Proteome of human HT-1080 fibrosarcoma cells under DMSO vehicle [1-295 of 8851]

HT-1080 is a human fibrosarcoma cell line that is widely used in cell death research, especially for ferroptosis. These cells were cultured for 24 h in medium containing 0.5% DMSO as a solvent control and then lysed whole for tandem mass tag proteomics.

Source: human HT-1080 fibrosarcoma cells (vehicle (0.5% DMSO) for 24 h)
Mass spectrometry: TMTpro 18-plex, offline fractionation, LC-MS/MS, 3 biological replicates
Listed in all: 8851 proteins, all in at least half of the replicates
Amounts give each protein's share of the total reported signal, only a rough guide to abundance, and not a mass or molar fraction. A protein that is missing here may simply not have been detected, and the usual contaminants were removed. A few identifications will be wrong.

VIM | 25000 ppm
ACTG1 | 16000 ppm
PLEC | 11000 ppm
MYH9 | 7300 ppm
FLNA | 7100 ppm
H4C1 | 6200 ppm
AHNAK | 6100 ppm
H2AC4 | 6000 ppm
GAPDH | 5900 ppm
ENO1 | 5300 ppm
HSP90AB1 | 5300 ppm
EEF1A1 | 4900 ppm
ACTN4 | 4700 ppm
HSP90B1 | 4400 ppm
LMNA | 4300 ppm
ANXA2 | 4300 ppm
PRKDC | 4300 ppm
DYNC1H1 | 4100 ppm
TUBA1C | 4000 ppm
FLNB | 3900 ppm
EEF2 | 3800 ppm
NCL | 3700 ppm
HSPA9 | 3600 ppm
TUBB4B | 3600 ppm
PKM | 3400 ppm
MSN | 3200 ppm
RPS27A | 3200 ppm
PGK1 | 3200 ppm
S100A6 | 3000 ppm
RPS2 | 2900 ppm
CALR | 2800 ppm
HSPA5 | 2800 ppm
PRDX1 | 2600 ppm
TLN1 | 2600 ppm
HNRNPM | 2600 ppm
CALM2 | 2500 ppm
ANXA5 | 2500 ppm
HSPD1 | 2500 ppm
HSP90AA1 | 2500 ppm
HNRNPK | 2300 ppm
VCL | 2300 ppm
ALDOA | 2200 ppm
TPI1 | 2200 ppm
RPL4 | 2200 ppm
EEF1G | 2100 ppm
TGM2 | 2100 ppm
H3C1 | 2100 ppm
HNRNPU | 2000 ppm
LDHA | 2000 ppm
CLTC | 2000 ppm
KRT18 | 2000 ppm
DHRS2 | 2000 ppm
YWHAE | 2000 ppm
CCT3 | 2000 ppm
NME1-NME2 | 1900 ppm
XRCC6 | 1900 ppm
HNRNPA2B1 | 1900 ppm
SLC25A6 | 1900 ppm
CCT4 | 1900 ppm
CCT7 | 1900 ppm
LGALS1 | 1900 ppm
CFL1 | 1800 ppm
TKT | 1800 ppm
EIF3A | 1800 ppm
SPTAN1 | 1800 ppm
H2BC12 | 1800 ppm
FASN | 1800 ppm
RRBP1 | 1800 ppm
RACK1 | 1700 ppm
DDX5 | 1700 ppm
IQGAP1 | 1700 ppm
CCT8 | 1600 ppm
SPTBN1 | 1600 ppm
EPRS1 | 1600 ppm
STIP1 | 1600 ppm
EIF4A1 | 1600 ppm
RPS9 | 1600 ppm
TFRC | 1600 ppm
CCT6A | 1600 ppm
TARS1 | 1600 ppm
DDX21 | 1600 ppm
CCT5 | 1600 ppm
RPL7A | 1500 ppm
RPS3A | 1500 ppm
ATP5F1A | 1500 ppm
TPR | 1500 ppm
PDIA3 | 1500 ppm
DHX9 | 1500 ppm
RPS4X | 1500 ppm
TRIM28 | 1500 ppm
PRPF8 | 1400 ppm
EIF4G1 | 1400 ppm
TCP1 | 1400 ppm
RPN1 | 1400 ppm
EIF3C | 1400 ppm
RBMX | 1400 ppm
H1-2 | 1400 ppm
TAGLN2 | 1400 ppm
RPL3 | 1400 ppm
PPIA | 1400 ppm
ACTN1 | 1300 ppm
GANAB | 1300 ppm
RPL23A | 1300 ppm
PARP1 | 1300 ppm
VDAC1 | 1300 ppm
PFN1 | 1300 ppm
SND1 | 1300 ppm
PPIB | 1300 ppm
IARS1 | 1300 ppm
XRCC5 | 1300 ppm
RPL6 | 1300 ppm
LCP1 | 1300 ppm
HSPA4 | 1300 ppm
ATP1A1 | 1300 ppm
RPL7 | 1200 ppm
SNRNP200 | 1200 ppm
TUFM | 1200 ppm
KHSRP | 1200 ppm
GCN1 | 1200 ppm
RPS13 | 1200 ppm
HK1 | 1200 ppm
RPL17 | 1200 ppm
LMNB2 | 1200 ppm
ATP5F1B | 1200 ppm
HMGN2 | 1200 ppm
UBA1 | 1200 ppm
MACF1 | 1200 ppm
MDH2 | 1200 ppm
ANPEP | 1200 ppm
PYGB | 1200 ppm
PHB2 | 1100 ppm
RPS3 | 1100 ppm
RPS8 | 1100 ppm
CANX | 1100 ppm
MATR3 | 1100 ppm
GDI2 | 1100 ppm
SYNCRIP | 1100 ppm
CSE1L | 1100 ppm
MTHFD1 | 1100 ppm
GPI | 1100 ppm
COL6A3 | 1100 ppm
DDX39B | 1100 ppm
ANXA1 | 1100 ppm
RARS1 | 1100 ppm
BZW1 | 1100 ppm
CAND1 | 1100 ppm
PSMD2 | 1100 ppm
PSAT1 | 1100 ppm
RPS19 | 1100 ppm
SFPQ | 1000 ppm
RPL26 | 1000 ppm
ITGA2 | 1000 ppm
CCT2 | 1000 ppm
COPA | 1000 ppm
RPLP2 | 1000 ppm
AARS1 | 1000 ppm
DDX17 | 1000 ppm
RPS18 | 1000 ppm
HDLBP | 1000 ppm
SLC3A2 | 990 ppm
CD44 | 990 ppm
RPL13 | 990 ppm
VDAC2 | 980 ppm
STMN1 | 980 ppm
LARS1 | 980 ppm
ILF3 | 980 ppm
LMNB1 | 980 ppm
YARS1 | 970 ppm
MAP1B | 970 ppm
RAB7A | 970 ppm
NUMA1 | 960 ppm
RPS11 | 950 ppm
SF3B3 | 950 ppm
XPO1 | 950 ppm
GARS1 | 940 ppm
SF3B2 | 940 ppm
ASPH | 940 ppm
KTN1 | 930 ppm
SRSF6 | 930 ppm
CSDE1 | 930 ppm
GSTO1 | 930 ppm
WDR1 | 920 ppm
SLC25A3 | 920 ppm
CTTN | 920 ppm
RPL10A | 920 ppm
RPS7 | 920 ppm
NAA15 | 920 ppm
PDCD6IP | 920 ppm
TXNDC5 | 920 ppm
ASNS | 910 ppm
GOT2 | 910 ppm
CKAP4 | 910 ppm
RHOA | 910 ppm
EZR | 900 ppm
RSL1D1 | 900 ppm
SEPTIN7 | 890 ppm
SUPT16H | 880 ppm
TALDO1 | 880 ppm
HARS1 | 880 ppm
HSPE1 | 880 ppm
PSMA1 | 880 ppm
HNRNPD | 870 ppm
PCNA | 870 ppm
RANBP2 | 870 ppm
RPSA | 870 ppm
RPL13A | 860 ppm
UAP1 | 860 ppm
UBR4 | 850 ppm
RPLP0 | 850 ppm
RPL31 | 840 ppm
MKI67 | 840 ppm
RPL15 | 840 ppm
YWHAZ | 840 ppm
PTMA | 840 ppm
COPB2 | 840 ppm
NARS1 | 830 ppm
SHMT2 | 830 ppm
PSAP | 810 ppm
HSPH1 | 810 ppm
PSMD13 | 810 ppm
GMPS | 810 ppm
MCM7 | 800 ppm
RUVBL2 | 800 ppm
KPNB1 | 790 ppm
ANXA6 | 790 ppm
NUDC | 780 ppm
IMPDH | 780 ppm
TOP2A | 780 ppm
TOP1 | 780 ppm
LDHB | 780 ppm
SF3B1 | 780 ppm
CCAR2 | 770 ppm
EIF3B | 770 ppm
TOMM70 | 770 ppm
IPO5 | 770 ppm
RPL24 | 770 ppm
PAICS | 760 ppm
GART | 760 ppm
ATIC | 760 ppm
PLOD2 | 760 ppm
RPS10 | 760 ppm
DARS1 | 760 ppm
RPS14 | 760 ppm
EEF1B2 | 760 ppm
PARK7 | 760 ppm
DDB1 | 760 ppm
HNRNPL | 750 ppm
YWHAG | 750 ppm
MCM6 | 750 ppm
RPL27A | 750 ppm
PSMD1 | 740 ppm
ARPC4-TTLL3 | 740 ppm
FKBP4 | 740 ppm
PRKCSH | 730 ppm
PLS3 | 730 ppm
RPL9 | 730 ppm
NONO | 730 ppm
EPB41L2 | 720 ppm
LETM1 | 720 ppm
PSMD11 | 710 ppm
RPS25 | 710 ppm
SERPINH1 | 710 ppm
IGF2R | 710 ppm
LRRC59 | 710 ppm
SNRPA | 700 ppm
PCBP1 | 700 ppm
DHX15 | 700 ppm
EFTUD2 | 700 ppm
PHGDH | 690 ppm
readthrough, 40S ribosomal protein S15a (H3BN98) | 690 ppm
HNRNPA3 | 690 ppm
SMC2 | 690 ppm
EIF2S1 | 690 ppm
RPL12 | 690 ppm
RECQL | 680 ppm
GOLGB1 | 680 ppm
SSB | 680 ppm
FSCN1 | 680 ppm
EIF5B | 680 ppm
AHCY | 670 ppm
UGGT1 | 670 ppm
RAB1B | 670 ppm
TXN | 670 ppm
KIF5B | 660 ppm
LMO7 | 660 ppm
YBX1 | 660 ppm
EEA1 | 650 ppm
MYOF | 650 ppm
PYGL | 650 ppm
MYL12B | 650 ppm
PRDX6 | 650 ppm
CAPN2 | 640 ppm
ITGA3 | 640 ppm
EIF4G2 | 640 ppm
SRSF3 | 640 ppm

Vimentin leads the list, as expected for a cell line of mesenchymal origin, followed by cytoskeletal and cytoskeleton-linked proteins such as actin, plectin, non-muscle myosin IIA and filamin A. Glycolytic enzymes, histones, chaperones and translation factors also feature prominently near the top of the list. Values are each protein's share of the total signal, not absolute amounts.